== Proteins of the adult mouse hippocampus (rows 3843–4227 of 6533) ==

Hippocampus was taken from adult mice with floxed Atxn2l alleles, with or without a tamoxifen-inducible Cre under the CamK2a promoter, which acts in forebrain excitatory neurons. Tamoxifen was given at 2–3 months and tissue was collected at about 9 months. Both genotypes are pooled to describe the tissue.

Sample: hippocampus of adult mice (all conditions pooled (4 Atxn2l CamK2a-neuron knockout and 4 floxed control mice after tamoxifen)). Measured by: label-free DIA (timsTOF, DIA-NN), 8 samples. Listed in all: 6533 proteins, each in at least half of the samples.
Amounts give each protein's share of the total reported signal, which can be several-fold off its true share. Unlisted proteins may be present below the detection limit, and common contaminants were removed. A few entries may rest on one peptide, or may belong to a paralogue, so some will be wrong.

• RBM10 | 19 ppm
• FRYL | 19 ppm
• NAA25 | 19 ppm
• UROD | 19 ppm
• PCM1 | 19 ppm
• KCNQ5 | 19 ppm
• NUDCD3 | 19 ppm
• KNG1 | 19 ppm, found in 6 of 8
• ATPAF2 | 19 ppm
• MKLN1 | 19 ppm
• PDXP | 19 ppm
• TRIM33 | 19 ppm
• METTL26 | 19 ppm, found in 6 of 8
• TARS3 | 19 ppm
• FEN1 | 19 ppm
• PTAR1 | 19 ppm
• STARD10 | 19 ppm
• TTC3 | 19 ppm
• SUPV3L1 | 19 ppm
• EIF5A | 19 ppm
• SMYD5 | 19 ppm, found in 7 of 8
• CAPG | 19 ppm, found in 6 of 8
• TRAPPC14 | 19 ppm
• TRIM23 | 19 ppm, found in 6 of 8
• SNCG | 19 ppm, found in 6 of 8
• ADI1 | 19 ppm
• GAREM1 | 19 ppm
• UCKL1 | 19 ppm
• MAP3K5 | 19 ppm
• OSBPL2 | 19 ppm
• MRPL14 | 19 ppm
• SNX10 | 19 ppm
• ABCA5 | 19 ppm
• ACBD6 | 19 ppm
• RBM45 | 19 ppm
• PCDHAC2 | 19 ppm
• NCOA5 | 18 ppm
• C3 | 18 ppm
• MAP4K5 | 18 ppm
• FLRT2 | 18 ppm
• SH3BP5L | 18 ppm
• ADAR | 18 ppm
• SUMF2 | 18 ppm
• BLTP1 | 18 ppm
• EIF3K | 18 ppm
• EPHB3 | 18 ppm, found in 7 of 8
• STK26 | 18 ppm, found in 7 of 8
• ATAT1 | 18 ppm
• PLRG1 | 18 ppm
• EVA1A | 18 ppm, found in 6 of 8
• RNF112 | 18 ppm
• NPEPL1 | 18 ppm
• USP31 | 18 ppm
• MCEE | 18 ppm
• VKORC1 | 18 ppm
• EPB41L4B | 18 ppm
• RBX1 | 18 ppm
• VPS18 | 18 ppm
• ADAM9 | 18 ppm
• TBC1D17 | 18 ppm
• JAKMIP1 | 18 ppm
• MTMR6 | 18 ppm
• KRR1 | 18 ppm, found in 7 of 8
• TPMT | 18 ppm
• Rnf113a Ring finger protein 113A1 from Peromyscus maniculatus | 18 ppm
• CMC4 | 18 ppm, found in 5 of 8
• ZNF385A Zinc finger protein 385A from Capra hircus | 18 ppm
• PRRC2B | 18 ppm
• TMEM177 Transmembrane protein 177 from Nothobranchius rachovii | 18 ppm, found in 5 of 8
• GRAMD4 | 18 ppm
• TENM3 | 18 ppm
• SLITRK5 | 18 ppm
• PDE5A | 18 ppm, found in 7 of 8
• NT5E | 18 ppm
• CBS | 18 ppm
• TBC1D9B | 18 ppm
• RHOT2 | 18 ppm
• HTRA2 | 18 ppm
• RPS6KC1 | 18 ppm
• IFT74 | 18 ppm
• CLMN | 18 ppm
• PODXL | 18 ppm, found in 7 of 8
• SMDT1 | 18 ppm
• NPC1 | 18 ppm
• MOG | 18 ppm
• LARP6 | 18 ppm
• FUNDC1 | 18 ppm, found in 6 of 8
• CAMK2N1 | 18 ppm
• VPS9D1 | 18 ppm
• STRADB | 18 ppm
• ERLEC1 | 18 ppm
• MCUB | 18 ppm
• SMARCA4 | 18 ppm
• NCOA7 | 18 ppm
• GOLGB1 | 18 ppm
• CTTNBP2NL | 18 ppm
• USP10 | 18 ppm
• TAB1 | 18 ppm
• DIS3L2 | 18 ppm
• SEPSECS | 18 ppm
• SNX25 | 18 ppm
• DOC2B | 18 ppm
• ABHD4 | 18 ppm
• RAB1B | 18 ppm
• PHOSPHO1 | 18 ppm
• VPS39 | 18 ppm
• ITGB2 | 18 ppm
• CLEC16A | 18 ppm
• ZSWIM8 | 18 ppm
• GRIN3A | 18 ppm, found in 5 of 8
• KDSR | 18 ppm
• TAX1BP3 | 18 ppm, found in 7 of 8
• RAF1 | 18 ppm
• SEPHS2 | 18 ppm
• IFT81 | 18 ppm
• NAA38 | 18 ppm
• TBC1D22B | 18 ppm
• RPL37 | 18 ppm
• TUBGCP4 | 18 ppm
• LSM6 | 18 ppm
• DNAJC2 | 18 ppm
• ANKS1A | 18 ppm
• GNB3 | 18 ppm, found in 6 of 8
• TGFB1I1 | 18 ppm
• CDK9 | 18 ppm
• MRPL22 | 18 ppm
• UBTD2 | 18 ppm
• PDCD4 | 18 ppm
• KCNC3 | 18 ppm
• CDC23 | 18 ppm
• MAF1 | 18 ppm
• PDCL3 | 18 ppm
• BCS1L | 18 ppm
• CEP135 | 18 ppm, found in 7 of 8
• PPM1B | 18 ppm
• RLBP1 | 18 ppm
• MTSS2 | 18 ppm
• ANKRD34B | 18 ppm
• ATP8A2 | 18 ppm
• PRCC | 17 ppm
• FXN | 17 ppm
• ZBTB7A | 17 ppm
• KCNA3 | 17 ppm
• DDHD2 | 17 ppm
• CDC40 | 17 ppm
• KCNJ6 | 17 ppm, found in 7 of 8
• ABCG2 | 17 ppm
• VAMP3 | 17 ppm
• ARFIP1 | 17 ppm
• MFSD6 | 17 ppm
• AGO3 | 17 ppm
• GET4 | 17 ppm
• UBAP2 | 17 ppm
• CTDP1 | 17 ppm
• TARS2 | 17 ppm
• PRODH | 17 ppm
• MYO1C | 17 ppm
• CNOT10 | 17 ppm
• NTMT1 | 17 ppm
• MRPS22 | 17 ppm
• ATG4B | 17 ppm
• SBNO1 | 17 ppm
• ADGRL2 | 17 ppm
• MRS2 | 17 ppm
• TXNL4A | 17 ppm
• CPSF3 | 17 ppm
• AIF1 | 17 ppm
• DPCD | 17 ppm, found in 7 of 8
• ISY1 | 17 ppm
• ERLIN1 | 17 ppm
• NRP2 | 17 ppm
• CUTA | 17 ppm
• TUT7 | 17 ppm
• TBC1D10A | 17 ppm
• UBA5 | 17 ppm
• ASTN2 | 17 ppm
• C2orf72 | 17 ppm
• COG4 | 17 ppm
• EIF2D | 17 ppm
• KIF13B | 17 ppm
• TMEM161B Transmembrane protein 161B from Phocoena sinus | 17 ppm, found in 7 of 8
• SNUPN | 17 ppm
• SNTB1 | 17 ppm
• POLB | 17 ppm
• GPSM2 | 17 ppm
• UBQLN4 | 17 ppm
• ZMAT2 | 17 ppm
• LRRC49 | 17 ppm
• SSU72 | 17 ppm
• HSD17B11 | 17 ppm
• NUAK1 | 17 ppm
• CSNK1G3 | 17 ppm
• RNF20 | 17 ppm
• SNX15 | 17 ppm
• GTF2B | 17 ppm
• SKIC2 | 17 ppm
• CAMK2N2 | 17 ppm
• SNIP1 | 17 ppm
• PLCB4 | 17 ppm
• KAZN | 17 ppm
• INPPL1 | 17 ppm
• SYNGR3 | 17 ppm, found in 6 of 8
• PRNP | 17 ppm, found in 6 of 8
• RAB27A | 17 ppm
• ABCC8 | 17 ppm
• ANKIB1 | 17 ppm
• SEC16A | 17 ppm
• TOP2A | 17 ppm
• ITGA7 | 17 ppm
• LRBA | 17 ppm
• EEPD1 | 17 ppm
• UBL7 | 17 ppm
• RNF25 | 17 ppm
• MIB1 | 17 ppm
• DZIP3 | 17 ppm
• SEC23B | 17 ppm
• STAT1 | 17 ppm
• AMFR | 17 ppm
• DDX21 | 17 ppm
• KHDRBS2 | 17 ppm
• PDS5A | 17 ppm
• MIOS | 17 ppm
• MYO1B | 17 ppm
• PSPH | 17 ppm
• TLE5 | 17 ppm
• ABTB3 | 17 ppm
• BBS2 | 16 ppm
• NDUFAF7 | 16 ppm
• PPP1R16B | 16 ppm
• THOC2 | 16 ppm
• CC2D1A | 16 ppm
• LNPEP | 16 ppm
• HDAC4 | 16 ppm
• IGLON5 | 16 ppm
• SNX7 | 16 ppm
• ITGA1 | 16 ppm
• BLTP3B | 16 ppm
• PLEKHA2 | 16 ppm
• XPO5 | 16 ppm
• MB21D2 | 16 ppm
• GATD1 | 16 ppm, found in 7 of 8
• FAM50A | 16 ppm
• MSRA | 16 ppm
• STAG2 | 16 ppm
• MAPK9 | 16 ppm, found in 7 of 8
• MCF2L | 16 ppm
• COG3 | 16 ppm
• GHITM | 16 ppm, found in 6 of 8
• PRKD1 | 16 ppm, found in 7 of 8
• ABHD17B | 16 ppm
• LRCH2 | 16 ppm
• MAK16 | 16 ppm
• ANO3 | 16 ppm
• ERGIC3 | 16 ppm
• TRIP11 | 16 ppm
• C1QL2 | 16 ppm
• HSPB8 | 16 ppm
• BCAR1 | 16 ppm
• WWOX | 16 ppm
• CD2AP | 16 ppm
• NUP35 | 16 ppm
• SCAPER | 16 ppm
• FLYWCH1 | 16 ppm
• FGFR1 | 16 ppm
• MOGS | 16 ppm
• SH3RF1 | 16 ppm
• PBRM1 | 16 ppm
• HMBS | 16 ppm
• LAMA4 | 16 ppm
• SCOC | 16 ppm
• ZNF143 | 16 ppm, found in 7 of 8
• ELP4 | 16 ppm
• RTKN | 16 ppm
• TOR1A | 16 ppm
• BAG2 | 16 ppm
• CIAO3 | 16 ppm
• C11orf54 | 16 ppm
• SNX17 | 16 ppm
• KCTD8 | 16 ppm
• RABL2B | 16 ppm
• KCNJ3 | 16 ppm
• TRMT61A | 16 ppm
• Fam117b F117B protein from Callaeas wilsoni | 16 ppm
• EHD2 | 16 ppm
• BCKDK | 16 ppm
• KIAA1191 KIAA1191 isoform 8 from Pongo abelii | 16 ppm
• PRPF38B | 16 ppm, found in 7 of 8
• THOC1 | 16 ppm
• SYNGR1 | 16 ppm, found in 7 of 8
• TUB | 16 ppm
• XXYLT1 | 16 ppm, found in 7 of 8
• BNIP1 | 16 ppm
• GAS2 | 16 ppm
• DYNLL1 | 16 ppm, found in 7 of 8
• SLITRK4 | 16 ppm
• ARMC6 | 16 ppm, found in 7 of 8
• DEPDC5 | 16 ppm
• COASY | 16 ppm
• IGSF11 | 16 ppm
• TRRAP | 16 ppm
• SCARB2 | 16 ppm, found in 7 of 8
• USP48 | 16 ppm
• RPS28 | 16 ppm
• UFSP2 | 16 ppm, found in 6 of 8
• THSD7A | 16 ppm
• GPALPP1 | 16 ppm
• C2orf69 | 16 ppm
• FHIP1B | 16 ppm
• RANBP6 | 16 ppm
• JAGN1 | 15 ppm
• NECTIN3 | 15 ppm
• AKAP1 | 15 ppm
• RBCK1 | 15 ppm
• OTUD4 | 15 ppm
• TNIP1 | 15 ppm
• CCDC28A | 15 ppm
• AKAP8L | 15 ppm
• ATXN7L3B | 15 ppm, found in 6 of 8
• ISLR2 | 15 ppm, found in 7 of 8
• CAPN7 | 15 ppm
• DIDO1 | 15 ppm
• HAX1 | 15 ppm, found in 6 of 8
• ARHGEF4 | 15 ppm
• COMMD1 | 15 ppm
• FKBP15 | 15 ppm
• ASH2L | 15 ppm
• VSTM2L | 15 ppm
• IKBKB | 15 ppm
• LRRTM4 | 15 ppm
• ADAT2 | 15 ppm
• ATRNL1 | 15 ppm
• RGMA | 15 ppm, found in 7 of 8
• PTPRM | 15 ppm, found in 7 of 8
• GALK1 | 15 ppm
• PRPF40B | 15 ppm
• SDR39U1 | 15 ppm
• TFE3 | 15 ppm
• ARAP2 | 15 ppm
• BPTF | 15 ppm
• ANKRD63 | 15 ppm
• MYG1 | 15 ppm
• ARHGAP17 | 15 ppm
• ADHFE1 | 15 ppm
• DARS2 | 15 ppm
• CHCHD1 | 15 ppm, found in 7 of 8
• DNAJC10 | 15 ppm
• GTF2F1 | 15 ppm
• PAG1 | 15 ppm, found in 5 of 8
• ACOT8 | 15 ppm, found in 7 of 8
• DDRGK1 | 15 ppm
• PORCN | 15 ppm, found in 5 of 8
• LRRFIP1 | 15 ppm
• STON2 | 15 ppm
• MRPS31 | 15 ppm, found in 7 of 8
• RSPRY1 | 15 ppm
• RASGRP1 | 15 ppm
• RYR3 | 15 ppm
• POLR1C | 15 ppm
• ZFYVE9 | 15 ppm
• DUS3L | 15 ppm
• PGAP1 | 15 ppm
• DIAPH2 | 15 ppm
• ANAPC1 | 15 ppm
• PSMD10 | 15 ppm
• BCL11A | 15 ppm
• CALCRL | 15 ppm
• MICOS13 | 15 ppm
• PREX2 | 15 ppm
• COMMD2 | 15 ppm
• DNAJC19 | 15 ppm
• DHX29 | 15 ppm
• NAB2 | 15 ppm
• CLSTN3 | 15 ppm
• CLMP | 15 ppm
• CCNT1 | 15 ppm, found in 7 of 8
• EEF1AKMT2 | 15 ppm
• ANKRD13A | 15 ppm
• GDPD1 | 15 ppm, found in 6 of 8
• OTUD7B | 15 ppm
• FKBP5 | 15 ppm
• XRCC1 | 15 ppm
• CBL | 15 ppm
• MLLT11 | 15 ppm
• HAPLN2 | 15 ppm
• SLC38A3 | 15 ppm